Mitogen-activated protein kinase kinase kinase kinase 1 (MAP4K1), Homo sapiens

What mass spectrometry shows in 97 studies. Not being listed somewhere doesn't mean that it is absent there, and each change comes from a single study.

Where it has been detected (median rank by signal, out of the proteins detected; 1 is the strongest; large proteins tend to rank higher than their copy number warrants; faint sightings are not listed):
* B cells	no. 1100 of 4900 (2 studies, 860 to 1400)
* OSU-CLL cells	no. 490 of 840 (1 study)
* OCI-Ly1 cells	no. 1600 of 7900 (1 study)
* SeAx cells	no. 1100 of 3500 (1 study)
* regulatory T cells	no. 1100 of 3100 (1 study)
* conventional CD4+ T cells	no. 1000 of 3000 (1 study)
* CD4+CCR6+ T cells	no. 1400 of 5000 (1 study)
* CD8+ CAR-T cells	no. 1600 of 6400 (1 study)
* RC-K8 cells	no. 1800 of 7800 (1 study)
* SD-1 cells	no. 1700 of 5700 (1 study)
* memory T cells	no. 1800 of 5500 (1 study)
* activated CD4+ T cells	no. 1400 of 3400 (1 study)
* lymphoblastoid cells	no. 1500 of 3600 (2 studies, 1200 to 1800)
* chronic lymphocytic leukemia cells	no. 1600 of 3800 (3 studies, 1400 to 1900)
* melanoma	no. 2200 of 7300 (1 study)
* naive T cells	no. 1900 of 5400 (1 study)
* OPM-2 cells	no. 2400 of 8100 (1 study)
* SEM cells	no. 2400 of 8100 (1 study)
* T cells	no. 1900 of 4800 (4 studies, 1400 to 2400)
* CD4+ CAR-T cells	no. 1900 of 5100 (1 study)
* CD8+ T cell clones	no. 1500 of 2800 (1 study)
* induced regulatory T cells	no. 1700 of 3500 (1 study)
* NCI-H929 cells	no. 2800 of 8500 (1 study)
* THP-1 cells	no. 2400 of 5900 (3 studies, 2300 to 2900)
* Jurkat cells	no. 2800 of 7100 (10 studies, middle half 2500 to 3400)
* tonsil	no. 2300 of 5000 (1 study)
* JJN-3 cells	no. 3100 of 8400 (1 study)
* Ramos cells	no. 2300 of 4500 (5 studies, 1300 to 2900)
* CD3+ T cells	no. 1900 of 3100 (1 study)
* JeKo-1 cells	no. 2600 of 5500 (1 study)
* peripheral blood mononuclear cells	no. 2800 of 6100 (4 studies, 1300 to 2900)
* LP-1 cells	no. 3300 of 8100 (1 study)
* CD4+ T cells	no. 3200 of 7700 (2 studies, 2300 to 4200)
* T-ALL cells	no. 3200 of 7500 (1 study)
* NALM-6 cells	no. 3400 of 8100 (1 study)
* MM.1S cells	no. 2900 of 5900 (7 studies, 2400 to 4000)
* HL-60 cells	no. 2900 of 5900 (1 study)
* T2 cells	no. 2700 of 4700 (1 study)
* mobilized peripheral blood CD34+ cells	no. 3600 of 8300 (1 study)
* lymphoma cell lines	no. 3800 of 9100 (1 study)
* RPMI-8226 cells	no. 3200 of 6200 (2 studies, 3100 to 3400)
* CD34+ hematopoietic stem/progenitor cells	no. 3500 of 7000 (1 study)
* Burkitt lymphoma tumor	no. 3000 of 4900 (1 study)
* trophectoderm-like cells	no. 3900 of 8600 (1 study)
* bone marrow plasma cells	no. 3300 of 5900 (1 study)
* OCI-AML2 cells	no. 3200 of 5200 (2 studies, 2300 to 4100)
* MOLT-4 cells	no. 3300 of 5600 (2 studies, 3200 to 3500)
* vertebra bone marrow	no. 3400 of 5400 (1 study)
* AMO-1 cells	no. 3500 of 5300 (1 study)
* RS4;11 cells	no. 3800 of 5800 (1 study)
* pelvis bone marrow	no. 3800 of 5500 (1 study)
* leukemic stem/progenitor cells	no. 4600 of 7800 (1 study)
* synovial membrane	no. 4300 of 7000 (1 study)
* TEX cells	no. 4300 of 6800 (1 study)
* ovarian tumor	no. 5100 of 8900 (1 study)
* MOLM-13 cells	no. 4400 of 6600 (2 studies, 2600 to 6100)
* U937 cells	no. 4400 of 6400 (1 study)
* U1 cells (Homo sapiens with Human immunodeficiency virus 1)	no. 4500 of 6400 (1 study)
* HMy2.C1R cells	no. 4900 of 7700 (1 study)
* THP-1 macrophages (Homo sapiens with Vaccinia virus)	no. 4800 of 7200 (1 study)
* THP-1 macrophages	no. 4900 of 7100 (1 study)
* COR-L24 cells	no. 5800 of 8500 (1 study)
* Merkel cell carcinoma xenograft tumor (Homo sapiens with Mus musculus)	no. 7000 of 11000 (1 study)

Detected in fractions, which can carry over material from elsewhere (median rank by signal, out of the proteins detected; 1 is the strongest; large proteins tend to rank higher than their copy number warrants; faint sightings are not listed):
* SU-DHL-5 cells, chromatin	no. 780 of 3400 (1 study)

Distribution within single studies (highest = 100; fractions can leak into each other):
* haematopoietic and lymphoid cancer cell lines 100, soft tissue cancer cell lines 18, ovary cancer cell lines 16, bone cancer cell lines 16, down to thyroid cancer cells 9
* SD-1 cells 100, MM1 cells 20, RS4;11 cells 20, OCI-AML2 cells 17, down to Mono-Mac-6 cells 2
* TALL-104 cells 100, COG-LL-356h cells 98, CCRF-SB cells 93, MN-60 cells 77, down to SUP-B15 cells 27

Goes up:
* triple-negative breast tumor vs matched adjacent non-tumor tissue [surgically resected breast tissue from patients with triple-negative breast cancer]: 3x (n=9)
* MVA infection (12 h) vs mock-infected (12 h) [PMA-differentiated human THP-1 macrophages]: 1.4x (n=2)
* MVA infection with cytosine arabinoside (12 h) vs mock-infected (12 h) [PMA-differentiated human THP-1 macrophages]: 1.3x (n=2)
* DON vs untreated [human U1 promonocytic cells latently infected with HIV-1]: 1.4x (n=3)
* DON vs untreated [human U937 promonocytic cells]: 1.4x (n=3)
* DON plus prostratin vs untreated [human U937 promonocytic cells]: 1.3x (n=3)
* reconditioning with whole blood vs decellularized [tissue-engineered human veins]: 3.5x (n=15)

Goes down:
* EBV infection (7 days) vs uninfected [primary B cells isolated from human peripheral blood and cultured]: 1.3x (n=3)
* EBV infection (14 days) vs uninfected [primary B cells isolated from human peripheral blood and cultured]: 1.4x (n=3)
* EBV infection (28 days) vs uninfected [primary B cells isolated from human peripheral blood and cultured]: 1.4x (n=3)
* 24 h after BCR stimulation vs before stimulation [primary chronic lymphocytic leukemia B cells from peripheral blood of patients, cultured ex vivo]: 1.7x (n=6)
* 48 h after BCR stimulation vs before stimulation [primary chronic lymphocytic leukemia B cells from peripheral blood of patients, cultured ex vivo]: 2.4x (n=6)
* 96 h after BCR stimulation vs before stimulation [primary chronic lymphocytic leukemia B cells from peripheral blood of patients, cultured ex vivo]: 2.8x (n=6)
* EZH2 inhibitor vs DMSO [human OCI-Ly18 diffuse large B cell lymphoma cells]: 1.7x (n=4)
* chronic vs acute stimulation at day 6 [in vitro stimulated primary human T cells]: 2.4x (n=3)
* chronic vs acute stimulation at day 8 [in vitro stimulated primary human T cells]: 4.7x (n=3)
* 2% DMSO vs N2B27 medium without DMSO [human naive pluripotent stem cells differentiated in 2D culture toward trophectoderm]: 2.1x

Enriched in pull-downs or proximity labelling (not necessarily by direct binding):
* TCL1A antibody pull-down vs IgG isotype control [immunoprecipitates from human chronic lymphocytic leukemia cells vs immunoprecipitates from human B-cell lysates]: quantified only in CLL TCL1A IP (n=3)
* HPK1-EGFP pull-down vs EGFP alone, both stimulated with 1 mM Mn2+ [GFP-trap pull-downs from neutrophil-like differentiated human HL-60 cells on immobilized fibrinogen]: 290x (n=3)
* XO44 probe vs no-probe vehicle [XO44 probe pull-downs from human MV4-11 cells]: quantified only in Probe only (n=2)
* XO44 probe vs no probe [XO44 probe pull-downs from human MV4-11 cells]: quantified only in Probe only (n=2)

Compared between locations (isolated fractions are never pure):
* nucleus vs cytosol, resting cells [Homo sapiens CD4+ T cells]: 2.6x lower (n=3)
* membrane/organelle fraction vs cytosol, resting cells [Homo sapiens CD4+ T cells]: 1.8x lower (n=3)

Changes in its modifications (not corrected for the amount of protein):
* K296 ubiquitination (GlyGly on lysine) (Q92918): CSK inhibitor (5 min) vs DMSO [human TMD8 B-cell lymphoma cells]: 2.3x higher (n=2)
* K61 ubiquitination (GlyGly on lysine) (Q92918): CSK inhibitor (5 min) vs DMSO [human TMD8 B-cell lymphoma cells]: 4.9x higher (n=2)
* S171 phosphorylation (Q92918): 30 min anti-IgM stimulation vs unstimulated, both with DMSO solvent [human BL-2 Burkitt lymphoma cells]: 2.4x higher (n=2)
* S326 phosphorylation (Q92918): 30 min anti-IgM stimulation vs unstimulated, both with DMSO solvent [human BL-2 Burkitt lymphoma cells]: 1.4x higher (n=2)
* S367 phosphorylation (Q92918): 30 min anti-IgM stimulation vs unstimulated, both with DMSO solvent [human BL-2 Burkitt lymphoma cells]: 5.9x higher (n=2)
* S377 phosphorylation (Q92918): CRP-XL (10 µg/ml, 5 min) vs resting [washed blood platelets from healthy adult volunteers]: 1.7x lower (n=5)
* S407 phosphorylation (Q92918): 30 min anti-IgM stimulation vs unstimulated, both with DMSO solvent [human BL-2 Burkitt lymphoma cells]: 1.5x higher (n=2)
* S407 phosphorylation (Q92918): SCF (30 min) vs untreated [human skin-derived mast cells cultured from skin]: quantified only in SCF 30 min (n=3)
* S407 phosphorylation (Q92918): SCF (8 min) vs untreated [human skin-derived mast cells cultured from skin]: quantified only in SCF 8 min (n=3)
* S407 phosphorylation (Q92918): SCF (30 min) vs untreated [human skin-derived mast cells cultured from foreskin tissue]: quantified only in SCF 30 min (n=3)
* S413 phosphorylation (Q92918): 30 min anti-IgM stimulation vs unstimulated, both with DMSO solvent [human BL-2 Burkitt lymphoma cells]: 1.4x higher (n=2)
* S421 phosphorylation (Q92918): SCF (8 min) vs untreated [human skin-derived mast cells cultured from skin]: 2.2x higher (n=3)
* S421 phosphorylation (Q92918): SCF (30 min) vs untreated [human skin-derived mast cells cultured from skin]: 3.2x higher (n=3)
* S421 phosphorylation (Q92918): SCF (8 min) vs untreated [human skin-derived mast cells cultured from foreskin tissue]: 2.2x higher (n=3)
* S421 phosphorylation (Q92918): SCF (30 min) vs untreated [human skin-derived mast cells cultured from foreskin tissue]: 3.2x higher (n=3)
* S454 phosphorylation (Q92918): SCF (8 min) vs untreated [human skin-derived mast cells cultured from skin]: quantified only in SCF 8 min (n=3)
* S454 phosphorylation (Q92918): SCF (8 min) vs untreated [human skin-derived mast cells cultured from foreskin tissue]: quantified only in SCF 8 min (n=3)
* S586 phosphorylation (Q92918): 30 min anti-IgM stimulation vs unstimulated, both with DMSO solvent [human BL-2 Burkitt lymphoma cells]: 1.3x lower (n=2)
* T355 phosphorylation (Q92918): 30 min anti-IgM stimulation vs unstimulated, both with DMSO solvent [human BL-2 Burkitt lymphoma cells]: 2.6x higher (n=2)
* Y28 phosphotyrosine (Q92918): pirtobrutinib vs DMSO in wild-type BTK cells [human TMD8 lymphoma cells expressing BTK]: 1.9x higher (n=2)
* Y28 phosphotyrosine (Q92918): pirtobrutinib vs DMSO in BTK L528W cells [human TMD8 lymphoma cells expressing BTK]: 1.6x higher (n=3)
* Y28 tyrosine phosphorylation (Q92918): CSK inhibitor (15 min) vs DMSO [human TMD8 B-cell lymphoma cells]: 3.3x higher (n=3)
* Y28 tyrosine phosphorylation (Q92918): CSK inhibitor (120 min) vs DMSO [human TMD8 B-cell lymphoma cells]: 3.2x higher (n=3)
* Y563 phosphotyrosine (Q92918): pirtobrutinib vs DMSO in BTK L528W cells [human TMD8 lymphoma cells expressing BTK]: 1.7x higher (n=3)